**gmhA (Phosphoheptose isomerase), Escherichia coli**

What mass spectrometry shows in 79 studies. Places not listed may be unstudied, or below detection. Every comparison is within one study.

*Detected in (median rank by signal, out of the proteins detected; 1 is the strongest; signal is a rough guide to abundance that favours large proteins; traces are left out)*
cultured cells (Escherichia coli with Escherichia phage hildybeyeler)  rank 220 of 2400 (1 study)
cultured cells (Escherichia coli with Escherichia virus T7)  rank 360 of 2700 (1 study)
biofilm  rank 320 of 2100 (2 studies, 180 to 470)
cultured cells  rank 280 of 1600 (65 studies, middle half 220 to 360)
cultured cells (Escherichia coli with Piromyces finnis)  rank 330 of 1600 (1 study)
cultured cells (Escherichia coli with Eggerthella lenta)  rank 430 of 1300 (1 study)
adhered cells  rank 420 of 1000 (1 study)
SNU-C5 cells (Homo sapiens with Escherichia coli)  rank 5000 of 9100 (1 study)

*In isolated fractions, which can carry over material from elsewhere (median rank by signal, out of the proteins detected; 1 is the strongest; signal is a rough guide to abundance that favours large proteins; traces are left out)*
cultured cells, ribosomes  rank 96 of 660 (1 study)
cultured cells, soluble fraction  rank 300 of 2100 (1 study)
cultured cells, insoluble fraction  rank 290 of 1900 (3 studies, 120 to 300)
cultured cells, 20S particles  rank 310 of 1100 (1 study)
cultured cells, soluble high molecular weight fraction  rank 490 of 1800 (1 study)

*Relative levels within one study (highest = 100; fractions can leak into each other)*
fractions of cultured cells: Tris-soluble fraction 100

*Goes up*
EPEC-0 infection (2 h) vs uninfected — human SNU-C5 colorectal cancer cells — 4× (n=2)
EPEC-1 infection (2 h) vs uninfected — human SNU-C5 colorectal cancer cells — 20× (n=2)
EPEC-2 infection (2 h) vs uninfected — human SNU-C5 colorectal cancer cells — 17× (n=2)
EPEC-1 TirAA infection (2 h) vs uninfected — human SNU-C5 colorectal cancer cells — 24× (n=2)

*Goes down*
90 min outgrowth vs stationary phase (0 min) — Escherichia coli K-12 cells growing in LB — 1.9× (n=2)

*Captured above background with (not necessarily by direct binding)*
PL8 probe enrichment vs DMSO — probe-labelled proteins enriched from live Escherichia coli K12 ΔpdxJ cells — 2× (n=3)
PL10 probe enrichment vs DMSO — probe-labelled proteins enriched from live Escherichia coli K12 ΔpdxJ cells — 3× (n=3)
Resc4 pull-down vs column without bait — soluble lysate of Escherichia coli on Ni-NTA columns — 5.1× (n=2)
DXPS-ABP 1 adduct pull-down vs biotin control — pull-downs from Escherichia coli MG1655 lysate with immobilized DXPS-ABP 1 adducts — 3.3× (n=3, technical repeats)

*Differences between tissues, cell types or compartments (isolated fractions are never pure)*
Tris/Triton X-100-soluble fraction vs Tris-soluble fraction — Escherichia coli K-12 MG1655 cells grown in LB to early stationary phase — quantified only in Tris-soluble (n=3)
outer membrane vesicles vs parent whole bacteria — Escherichia coli cultured cells — 11× lower (n=3)